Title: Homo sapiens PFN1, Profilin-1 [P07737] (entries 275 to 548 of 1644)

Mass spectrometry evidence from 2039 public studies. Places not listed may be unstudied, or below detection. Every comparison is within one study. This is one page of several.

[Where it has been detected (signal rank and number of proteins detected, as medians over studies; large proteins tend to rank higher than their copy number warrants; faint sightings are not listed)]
  KCNR cells  no. 57 of 8700 (1 study)
  OCI-AML5 cells  no. 47 of 5900 (1 study)
  SK-MEL-239 cells  no. 42 of 4700 (1 study)
  NCI-H23 cells  no. 46 of 5400 (2 studies, 20 to 71)
  A549-ACE2 cells (Homo sapiens with Severe acute respiratory syndrome coronavirus 2)  no. 46 of 5400 (2 studies, 34 to 57)
  MO3.13 cells  no. 26 of 1800 (4 studies, 4 to 230)
  iPSC-derived neural stem cells  no. 24 of 1500 (1 study)
  PL-21 cells  no. 47 of 5700 (1 study)
  hTERT-BJ-5ta fibroblasts  no. 30 of 2300 (1 study)
  HK-2 cells (Homo sapiens with Severe acute respiratory syndrome coronavirus 2)  no. 41 of 4300 (1 study)
  pancreatic ductal adenocarcinoma xenograft (Homo sapiens with Mus musculus)  no. 33 of 2800 (1 study)
  LNCaP cells  no. 44 of 5000 (8 studies, middle half 19 to 130)
  tumor pericytes  no. 47 of 5600 (1 study)
  monocyte-derived macrophages  no. 37 of 3400 (11 studies, middle half 11 to 88)
  melanoma  no. 54 of 7300 (3 studies, 16 to 140)
  MCF7 cells  no. 40 of 4100 (38 studies, middle half 20 to 86)
  2102Ep cells  no. 36 of 3200 (1 study)
  BEAS-2B cells  no. 32 of 2500 (3 studies, 17 to 48)
  induced neurons  no. 49 of 5900 (5 studies, 25 to 120)
  fibroblasts (Homo sapiens with human cytomegalovirus)  no. 52 of 6600 (1 study)
  NB4 cells  no. 45 of 4900 (2 studies, 26 to 64)
  femoral artery  no. 39 of 3600 (1 study)
  skin fibroblasts  no. 40 of 3900 (10 studies, middle half 20 to 56)
  NCH82 cells  no. 33 of 2600 (1 study)
  UMRC-2 cells  no. 32 of 2400 (1 study)
  SK-BR-3 cells  no. 49 of 5600 (3 studies, 31 to 59)
  A-498 cells  no. 48 of 5300 (2 studies, 25 to 71)
  colorectal adenoma  no. 48 of 5200 (2 studies, 40 to 55)
  T47D cells  no. 43 of 4300 (8 studies, middle half 26 to 76)
  HFE cells  no. 27 of 1700 (1 study)
  A549 cells  no. 52 of 6200 (33 studies, middle half 25 to 93)
  PC-3 and PC-3M cells  no. 34 of 2600 (1 study)
  HAP1 cells  no. 56 of 7000 (12 studies, middle half 31 to 170)
  meibomian gland carcinoma cells  no. 41 of 3800 (1 study)
  ML-2 cells  no. 51 of 5800 (1 study)
  anus  no. 34 of 2600 (1 study)
  iPSC-derived neural stem cells (Homo sapiens with Zika virus)  no. 26 of 1500 (1 study)
  endometrial stromal cells  no. 24 of 1300 (1 study)
  colorectal tumor  no. 43 of 4000 (5 studies, 20 to 53)
  NCI-H838 cells  no. 38 of 3100 (1 study)
  SKOV3-IP1 cells  no. 54 of 6300 (1 study)
  TEX cells  no. 56 of 6800 (1 study)
  SUP-T1 cells  no. 36 of 2700 (2 studies, 28 to 43)
  ME-1 cells  no. 52 of 5800 (1 study)
  MKL-1 cells (Homo sapiens with Merkel cell polyomavirus)  no. 43 of 3900 (1 study)
  vertebra  no. 52 of 5700 (1 study)
  HFF-1 cells (Homo sapiens with Human betaherpesvirus 5)  no. 49 of 5100 (1 study)
  RKO cells  no. 50 of 5200 (9 studies, middle half 49 to 58)
  iPSC-derived cardiomyocytes  no. 47 of 4600 (8 studies, middle half 39 to 61)
  A549 cells (Homo sapiens with Human adenovirus C serotype 5)  no. 52 of 5600 (1 study)
  SKM-1 cells  no. 54 of 6000 (1 study)
  neural progenitor cells  no. 53 of 5700 (5 studies, 14 to 98)
  coronary artery smooth muscle cells  no. 42 of 3600 (2 studies, 35 to 49)
  tumor interstitial fluid  no. 26 of 1400 (2 studies, 15 to 37)
  HL-60 cells  no. 48 of 4600 (6 studies, 15 to 220)
  low-density neutrophils  no. 40 of 3200 (1 study)
  Burkitt lymphoma tumor  no. 49 of 4900 (1 study)
  aortic smooth muscle cells  no. 51 of 5300 (1 study)
  WM-266-4 cells  no. 35 of 2500 (1 study)
  RPE1 cells  no. 38 of 3000 (6 studies, 4 to 56)
  HFFF2 cells  no. 58 of 6700 (1 study)
  LN-18 cells  no. 34 of 2300 (1 study)
  HaCaT cells  no. 34 of 2300 (10 studies, middle half 24 to 69)
  U251 cells  no. 53 of 5400 (3 studies, 17 to 70)
  SIG-M5 cells  no. 55 of 5800 (1 study)
  HT-29 cells  no. 61 of 7100 (6 studies, 29 to 470)
  SW1463 cells  no. 67 of 8600 (1 study)
  HepaRG cells  no. 34 of 2200 (3 studies, 33 to 58)
  iPSC-derived neurons  no. 60 of 6800 (6 studies, 15 to 390)
  Hs 766T cells  no. 36 of 2400 (2 studies, 34 to 37)
  menstrual blood-derived mesenchymal stem cells  no. 26 of 1300 (1 study)
  SEM cells  no. 66 of 8100 (1 study)
  tumor-associated macrophages  no. 50 of 4700 (2 studies, 15 to 85)
  HCT116 cells  no. 52 of 5100 (34 studies, middle half 39 to 88)
  Huh7 cells  no. 60 of 6500 (14 studies, middle half 17 to 97)
  T-REx-293 cells  no. 62 of 7100 (2 studies, 43 to 81)
  iPSC-derived podocytes  no. 43 of 3400 (1 study)
  Mast97 cells  no. 69 of 8700 (1 study)
  NB1 cells  no. 68 of 8300 (2 studies, 27 to 110)
  WPMY-1 cells  no. 41 of 3100 (1 study)
  CHLA-266 cells  no. 39 of 2700 (1 study)
  BT-549 cells  no. 58 of 5900 (4 studies, 16 to 200)
  NLF cells  no. 45 of 3600 (1 study)
  enteroids  no. 60 of 6300 (1 study)
  A549-ACE2 cells (Homo sapiens with Severe acute respiratory syndrome-related coronavirus)  no. 57 of 5700 (1 study)
  CuFi-5 cells  no. 46 of 3700 (1 study)
  MOLM-13 cells  no. 53 of 4800 (4 studies, 12 to 77)
  cerebral organoids  no. 56 of 5400 (9 studies, middle half 45 to 75)
  A549 cells (Homo sapiens with Severe acute respiratory syndrome coronavirus 2)  no. 49 of 4100 (4 studies, 21 to 100)
  epidermal keratinocytes  no. 42 of 2900 (3 studies, 26 to 89)
  leukocytes  no. 23 of 880 (1 study)
  ascending colon  no. 37 of 2300 (1 study)
  fibroblasts  no. 59 of 5700 (6 studies, 9 to 120)
  dermal microvascular endothelial cells  no. 64 of 6700 (2 studies, 25 to 100)
  metastatic tumor  no. 36 of 2100 (1 study)
  adipose-derived mesenchymal stromal cells  no. 6 of 57 (1 study)
  cancer-associated fibroblasts  no. 66 of 6700 (2 studies, 47 to 84)
  AC16 cells (Homo sapiens with Severe acute respiratory syndrome coronavirus 2)  no. 53 of 4400 (1 study)
  iPSC-derived myoblasts  no. 61 of 5700 (1 study)
  HFFF-TERT fibroblasts  no. 67 of 6900 (2 studies, 52 to 82)
  LUHMES cells  no. 56 of 4700 (2 studies, 53 to 58)
  dermal interstitial fluid  no. 29 of 1300 (1 study)
  SQ20B cells  no. 46 of 3200 (1 study)
  LGG275 astrocytoma cells  no. 59 of 5300 (1 study)
  cancer cell lines  no. 68 of 6900 (2 studies, 15 to 120)
  intestinal epithelial cell monolayers  no. 60 of 5500 (1 study)
  U-937 cells  no. 57 of 4900 (7 studies, 6 to 160)
  HFFF-TERT fibroblasts (Homo sapiens with Vaccinia virus)  no. 68 of 6900 (2 studies, 53 to 83)
  skeletal muscle interstitial fluid  no. 16 of 380 (1 study)
  Huh7 cells (Homo sapiens with Dengue virus)  no. 35 of 1800 (1 study)
  cultured cancer cells  no. 75 of 8300 (1 study)
  diffuse intrinsic pontine glioma cells  no. 42 of 2600 (1 study)
  Huh1 cells  no. 63 of 5900 (2 studies, 10 to 120)
  appendix  no. 37 of 2000 (1 study)
  PNT1A cells  no. 60 of 5300 (1 study)
  infrarenal aorta  no. 40 of 2300 (1 study)
  WM989-A6-G3 cells  no. 14 of 280 (1 study)
  22Rv1 cells  no. 59 of 5100 (9 studies, middle half 42 to 160)
  brain microvascular endothelial cells  no. 58 of 4900 (5 studies, 14 to 68)
  DKFZ-BT66 cells  no. 63 of 5700 (1 study)
  intrahepatic cholangiocarcinoma cell lines  no. 43 of 2700 (1 study)
  LS180 cells  no. 87 of 11000 (1 study)
  MAST109 cells  no. 78 of 8700 (1 study)
  gingival crevicular fluid  no. 25 of 880 (1 study)
  JSQ-3 cells  no. 48 of 3300 (1 study)
  C1R cells  no. 40 of 2200 (1 study)
  kidney organoids  no. 52 of 3800 (2 studies, 21 to 84)
  N/TERT keratinocytes  no. 58 of 4700 (1 study)
  NCI-H1650 cells  no. 49 of 3300 (1 study)
  NBL-S cells  no. 53 of 3900 (1 study)
  H4 neuroglioma cells  no. 50 of 3500 (1 study)
  prostate  no. 43 of 2500 (5 studies, 24 to 110)
  A431/CCKBR cells  no. 51 of 3500 (1 study)
  foreskin fibroblasts  no. 47 of 3000 (3 studies, 14 to 220)
  HepAD38 cells  no. 57 of 4400 (1 study)
  iPSC-derived astrocytes (Homo sapiens with JC polyomavirus)  no. 75 of 7600 (1 study)
  HPAF-II cells  no. 45 of 2700 (3 studies, 14 to 97)
  Flp-In T-REx 293 cells  no. 79 of 8300 (1 study)
  iPSC-derived astrocytes  no. 72 of 6800 (4 studies, 13 to 150)
  gingival crevicular fluid (Homo sapiens with microbial community)  no. 43 of 2500 (1 study)
  HCC827 cells  no. 58 of 4500 (2 studies, 43 to 74)
  SUIT-2 cells  no. 42 of 2300 (2 studies, 30 to 54)
  hepatic progenitor cells  no. 51 of 3400 (1 study)
  Mono-Mac-6 cells  no. 68 of 6000 (1 study)
  colon organoids  no. 51 of 3300 (3 studies, 25 to 86)
  cardiac microtissue  no. 51 of 3300 (1 study)
  HSMM-C3 cells  no. 57 of 4100 (1 study)
  lymph node  no. 40 of 2000 (1 study)
  SW48 cells  no. 52 of 3400 (1 study)
  myotubes  no. 45 of 2500 (3 studies, 22 to 51)
  SK-N-SH cells (Homo sapiens with Severe acute respiratory syndrome coronavirus 2)  no. 61 of 4600 (1 study)
  SaOS-2 cells  no. 75 of 7000 (1 study)
  metastatic pancreatic ductal adenocarcinoma tumor  no. 75 of 7000 (1 study)
  gastric cancer cell lines  no. 78 of 7500 (1 study)
  frontal lobe  no. 49 of 3000 (1 study)
  LNCaP AI cells  no. 74 of 6700 (1 study)
  HD-MB03 cells  no. 60 of 4300 (2 studies, 30 to 89)
  U-87 MG cells  no. 78 of 7400 (3 studies, 74 to 200)
  Capan-2 cells  no. 45 of 2400 (3 studies, 39 to 120)
  granulosa cells  no. 58 of 4000 (4 studies, 26 to 320)
  RPMI-8226 cells  no. 64 of 4900 (3 studies, 34 to 250)
  duodenum  no. 34 of 1300 (2 studies, 32 to 35)
  astrocytes  no. 58 of 4000 (3 studies, 50 to 98)
  SK-N-SH cells (Homo sapiens with Japanese encephalitis virus)  no. 52 of 3200 (1 study)
  IMR-32 cells  no. 52 of 3200 (1 study)
  UM-UC-3 cells  no. 60 of 4100 (2 studies, 38 to 81)
  Kasumi-1 cells  no. 62 of 4500 (3 studies, 16 to 100)
  A549 cells (Homo sapiens with Influenza A virus)  no. 78 of 7100 (4 studies, 11 to 140)
  HPDE cells  no. 47 of 2500 (1 study)
  urothelial cells  no. 81 of 7500 (1 study)
  fibroblasts (Homo sapiens with Murine respirovirus)  no. 80 of 7300 (1 study)
  SK-N-SH cells (Homo sapiens with West Nile virus)  no. 53 of 3200 (1 study)
  motor cortex  no. 52 of 3000 (1 study)
  bone marrow mesenchymal stromal cells  no. 66 of 4800 (2 studies, 56 to 75)
  Hs68 cells  no. 32 of 1200 (1 study)
  high-grade glioma  no. 56 of 3500 (2 studies, 50 to 61)
  urothelial cells (Homo sapiens with BK polyomavirus)  no. 82 of 7500 (1 study)
  HEK293T cells  no. 65 of 4700 (50 studies, middle half 42 to 120)
  NCI-H292 cells  no. 43 of 2000 (1 study)
  pelvis bone marrow  no. 71 of 5500 (1 study)
  HPAC cells  no. 47 of 2400 (3 studies, 37 to 63)
  esophageal epithelium  no. 48 of 2500 (1 study)
  MM6 cells  no. 74 of 5900 (1 study)
  brainstem organoids  no. 53 of 3000 (1 study)
  liver sinusoidal endothelial cells  no. 80 of 6800 (1 study)
  glioblastoma  no. 57 of 3400 (8 studies, middle half 44 to 95)
  T-ALL cells  no. 68 of 4800 (2 studies, 55 to 80)
  pancreatic tumor epithelium  no. 55 of 3200 (1 study)
  RD cells  no. 86 of 7700 (2 studies, 46 to 130)
  ovarian tumor  no. 84 of 7300 (3 studies, 37 to 90)
  MNT-1 cells  no. 74 of 5800 (2 studies, 52 to 97)
  peripheral blood AML blasts  no. 73 of 5500 (1 study)
  Huh7 cells (Homo sapiens with SARS coronavirus)  no. 79 of 6500 (1 study)
  colon submucosa/wall  no. 54 of 3000 (1 study)
  lentoid bodies  no. 92 of 8700 (1 study)
  lung  no. 55 of 3100 (11 studies, middle half 42 to 120)
  myoblasts  no. 52 of 2700 (2 studies, 24 to 79)
  HPNE cells  no. 51 of 2600 (2 studies, 44 to 58)
  glioblastoma tumor  no. 56 of 3100 (1 study)
  pancreatic ductal adenocarcinoma cells  no. 38 of 1400 (1 study)
  transplanted colon organoids  no. 69 of 4700 (1 study)
  OKF6/TERT1 cells  no. 65 of 4100 (1 study)
  primary hepatocytes  no. 71 of 4900 (3 studies, 71 to 88)
  oral squamous cell carcinoma  no. 69 of 4600 (1 study)
  mesenchymal stem cells  no. 71 of 4800 (4 studies, 34 to 210)
  placenta  no. 41 of 1600 (3 studies, 31 to 42)
  1321N1 cells  no. 110 of 11000 (1 study)
  seminal vesicle  no. 44 of 1800 (1 study)
  HFFF2 cells (Homo sapiens with Human betaherpesvirus 5)  no. 85 of 6800 (1 study)
  vertebra bone marrow  no. 76 of 5400 (1 study)
  cultured adipocytes  no. 80 of 6000 (1 study)
  skin mast cells  no. 56 of 2900 (1 study)
  HCT-15 cells  no. 80 of 5900 (2 studies, 9 to 150)
  Caki-2 cells  no. 48 of 2100 (2 studies, 35 to 60)
  articular chondrocytes  no. 66 of 4000 (2 studies, 29 to 100)
  451Lu cells  no. 66 of 4000 (1 study)
  brain organoids (Homo sapiens with Oropouche virus)  no. 76 of 5200 (1 study)
  Caco-2 cells  no. 71 of 4500 (7 studies, 40 to 150)
  MKN cells  no. 50 of 2200 (1 study)
  SNU-475 cells  no. 34 of 1000 (1 study)
  lung adenocarcinoma cells  no. 80 of 5600 (3 studies, 19 to 96)
  nasal epithelium ALI culture (Homo sapiens with Severe acute respiratory syndrome coronavirus 2)  no. 70 of 4300 (1 study)
  nasal epithelium ALI culture  no. 70 of 4300 (1 study)
  EBC-1 cells  no. 76 of 5000 (2 studies, 43 to 110)
  OE19 cells  no. 61 of 3200 (1 study)
  renal proximal tubular epithelial cells  no. 93 of 7500 (1 study)
  SK-N-BE(2) cells  no. 87 of 6600 (2 studies, 20 to 150)
  uterine fluid  no. 53 of 2400 (1 study)
  pancreatic duct-like organoids  no. 78 of 5200 (2 studies, 57 to 98)
  pancreatic tumor  no. 77 of 5100 (4 studies, 52 to 110)
  CFPAC-1 cells  no. 50 of 2200 (2 studies, 40 to 61)
  medulloblastoma  no. 95 of 7700 (2 studies, 67 to 120)
  PL45 cells  no. 54 of 2500 (1 study)
  SUM159PT cells  no. 81 of 5600 (6 studies, 17 to 150)
  renal proximal tubular epithelial cells (Homo sapiens with BK polyomavirus)  no. 95 of 7500 (1 study)
  anterior lens capsule  no. 81 of 5500 (1 study)
  NALM-6 cells  no. 99 of 8100 (1 study)
  bronchial epithelial cells (Homo sapiens with Severe acute respiratory syndrome-related coronavirus)  no. 81 of 5400 (1 study)
  olfactory mucosa  no. 64 of 3300 (1 study)
  kidney tubular epithelial cells  no. 110 of 9200 (1 study)
  1BR3-hTERT cells  no. 97 of 7400 (1 study)
  Ewing sarcoma cells  no. 97 of 7300 (1 study)
  OCI cells  no. 61 of 2900 (1 study)
  786-O cells  no. 46 of 1600 (3 studies, 9 to 130)
  LS1034 cells  no. 100 of 7900 (1 study)
  H226 cells  no. 65 of 3100 (1 study)
  Calu-3 cells  no. 100 of 7400 (2 studies, 12 to 190)
  bronchial epithelial cells (Homo sapiens with Severe acute respiratory syndrome coronavirus 2)  no. 85 of 5400 (1 study)
  colon  no. 61 of 2700 (11 studies, middle half 23 to 100)
  THP-1 macrophages (Homo sapiens with Vaccinia virus)  no. 99 of 7200 (1 study)
  iPSC-derived cardiac cells  no. 97 of 6800 (1 study)
  A431 cells  no. 92 of 6200 (4 studies, 24 to 170)
  BT40 cells  no. 80 of 4600 (1 study)
  maternal-fetal contact region  no. 41 of 1200 (1 study)
  gingival epithelial cells  no. 40 of 1100 (1 study)
  patient-derived glioblastoma cells  no. 76 of 4100 (1 study)
  OV81.2 cells  no. 100 of 7200 (1 study)
  brown adipocytes  no. 67 of 3100 (1 study)
  SK-N-SH cells  no. 70 of 3300 (1 study)
  pelvis  no. 90 of 5400 (1 study)
  skin-derived mast cells  no. 78 of 4100 (1 study)
  iPSC-derived skeletal muscle cells  no. 42 of 1200 (1 study)
  WaGa cells (Homo sapiens with Merkel cell polyomavirus)  no. 80 of 4200 (1 study)
  T2 cells  no. 85 of 4700 (1 study)
  Ishikawa cells  no. 91 of 5400 (2 studies, 15 to 170)
  A549 cells (Homo sapiens with Simian adenovirus Y25 with Severe acute respiratory syndrome coronavirus 2)  no. 100 of 6400 (1 study)
  occipital artery  no. 81 of 4200 (1 study)
  prostate cancer cells  no. 85 of 4500 (4 studies, 30 to 840)
  lung tumor  no. 87 of 4700 (5 studies, 44 to 150)
  bone marrow mesenchymal stem cells  no. 80 of 4000 (3 studies, 3 to 220)
  bladder cancer cell lines  no. 89 of 4900 (1 study)
  bronchial epithelial cells  no. 78 of 3700 (3 studies, 49 to 78)
  MCF7-TR cells  no. 46 of 1300 (1 study)
  adrenal gland  no. 100 of 6300 (3 studies, 84 to 250)